**Uncharacterized protein (LOC778302), Solanum lycopersicum**

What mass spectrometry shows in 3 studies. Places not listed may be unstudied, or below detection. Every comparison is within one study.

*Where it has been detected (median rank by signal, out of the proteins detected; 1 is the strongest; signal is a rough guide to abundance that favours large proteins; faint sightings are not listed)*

  leaf: #180 of 2100 (1 study)
  stamen: #610 of 2100 (1 study)

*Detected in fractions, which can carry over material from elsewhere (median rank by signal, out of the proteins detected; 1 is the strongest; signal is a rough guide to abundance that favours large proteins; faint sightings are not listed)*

  leaf, apoplast: #43 of 520 (1 study)